== TG 14:1_16:1_18:1 ==

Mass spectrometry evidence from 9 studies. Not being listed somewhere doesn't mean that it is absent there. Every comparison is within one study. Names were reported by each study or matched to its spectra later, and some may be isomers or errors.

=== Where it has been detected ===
  Angus cells (Canis lupus familiaris); 1 study
  CMT27 cells (Canis lupus familiaris); 1 study
  OSA8 cells (Canis lupus familiaris); 1 study
  Tyler1 cells (Canis lupus familiaris); 1 study
  head (Drosophila melanogaster); 1 study
  HEK293 cells (Homo sapiens); 1 study
  HCT116 spheroids (Homo sapiens); 1 study
  HT-29 spheroids (Homo sapiens); 1 study
  Hep3B cells (Homo sapiens); 1 study
  white adipose tissue (Homo sapiens); 1 study
  ear skin (Mus musculus); 1 study
  kidney (Mus musculus); 1 study
  liver (Mus musculus); 1 study
  CD8+ T cells (Mus musculus); 1 study

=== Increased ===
  activated OT-I CD8+ T cells from mice expanded in culture; phosphoethanolamine (3 days) vs control medium: 1.8x (n=5)

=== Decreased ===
  human MiaPaCa-2 pancreatic cancer cells; mFOLFIRINOX for 24 h vs vehicle: 2.1x (n=3)